NME1, Nucleoside diphosphate kinase, Bos taurus

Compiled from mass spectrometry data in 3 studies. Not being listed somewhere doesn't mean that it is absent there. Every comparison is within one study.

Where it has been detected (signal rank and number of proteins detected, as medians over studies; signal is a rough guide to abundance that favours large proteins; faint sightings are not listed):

* arcuate nucleus; rank 610 of 4300 (1 study)
* MDBK cells; rank 580 of 3100 (1 study)
* MDBK cells (Bos taurus with Caprine alphaherpesvirus 1); rank 600 of 3100 (1 study)
* blastocyst; rank 1200 of 2300 (1 study)